## HVA22-like protein a (HVA22A), Arabidopsis thaliana

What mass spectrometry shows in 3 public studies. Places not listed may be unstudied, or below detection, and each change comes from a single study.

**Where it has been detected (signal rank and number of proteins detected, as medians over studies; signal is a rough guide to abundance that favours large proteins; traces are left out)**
whole plant: rank 6600 of 10000 (1 study)

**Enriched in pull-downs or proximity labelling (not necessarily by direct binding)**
streptavidin pull-downs of biotinylated proteins from 4-day-old Arabidopsis thaliana seedlings; PNET1-TurboID pull-down vs wild type: quantified only in PNET1-TurboID (n=2)

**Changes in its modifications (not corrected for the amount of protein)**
K119 ubiquitination (K-ε-GG) (Q9S7V4): 10-day-old Arabidopsis thaliana seedlings; dexamethasone (10 µM, 6 h, VND7 induction) vs mock, in VND7-VP16-GR line: 3.5× lower (n=4)